Title: DDX21, DEAD (Asp-Glu-Ala-Asp) box helicase 21 in Sus scrofa

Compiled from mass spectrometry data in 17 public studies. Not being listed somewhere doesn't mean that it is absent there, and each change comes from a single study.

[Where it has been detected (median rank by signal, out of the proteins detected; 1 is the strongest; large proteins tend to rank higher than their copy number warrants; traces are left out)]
• IPEC-J2 cells	#180 of 2000 (1 study)
• IPEC-J2 cells (Sus scrofa with Salmonella enterica)	#190 of 2100 (1 study)
• pancreatic ductal organoids	#560 of 8300 (1 study)
• granulosa cells	#410 of 3700 (2 studies, 250 to 570)
• peripheral blood mononuclear cells	#470 of 2800 (1 study)
• anterior pituitary cells	#800 of 6400 (1 study)
• cecum	#780 of 3500 (1 study)
• lung	#1100 of 6100 (1 study)
• proximal colon	#890 of 3500 (1 study)
• ileum	#880 of 3300 (1 study)
• pancreas	#1200 of 6500 (2 studies, 1200 to 1300)
• duodenum	#1100 of 3500 (1 study)
• jejunum	#1200 of 3500 (1 study)
• oocytes	#900 of 1700 (1 study)
• airway leukocytes	#1100 of 2400 (1 study)
• liver	#1900 of 5600 (1 study)
• distal colon	#1500 of 3200 (1 study)
• stomach pylorus	#1400 of 3000 (1 study)
• endometrium	#1900 of 5100 (1 study)
• breast	#1300 of 2200 (1 study)
• stomach fundus	#1400 of 2400 (1 study)
• right ventricle	#2500 of 5000 (1 study)
• left ventricle	#2600 of 5000 (1 study)
• left atrium	#2700 of 5200 (1 study)
• right atrium	#2700 of 5200 (1 study)
• longissimus dorsi muscle	#3200 of 5100 (1 study)

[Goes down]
• 6 months vs 0 months old, small-body Lijiang pigs, in longissimus dorsi muscle of small-body Lijiang pigs: 1.8-fold (n=3)